Title: Sus scrofa GOLT1B, Golgi transport 1B

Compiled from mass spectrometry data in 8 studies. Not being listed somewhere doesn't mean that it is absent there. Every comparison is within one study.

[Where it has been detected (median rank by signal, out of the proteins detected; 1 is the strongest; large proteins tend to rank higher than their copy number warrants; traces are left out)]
  IPEC-J2 cells | rank 620 of 2000 (1 study)
  IPEC-J2 cells (Sus scrofa with Salmonella enterica) | rank 730 of 2100 (1 study)
  pancreas | rank 2000 of 6500 (2 studies, 1800 to 2100)
  pituitary gland | rank 2300 of 6400 (1 study)
  longissimus dorsi muscle | rank 2300 of 5100 (1 study)
  pancreatic ductal organoids | rank 4600 of 8300 (1 study)
  lung | rank 4200 of 6100 (1 study)
  anterior pituitary cells | rank 4500 of 6400 (1 study)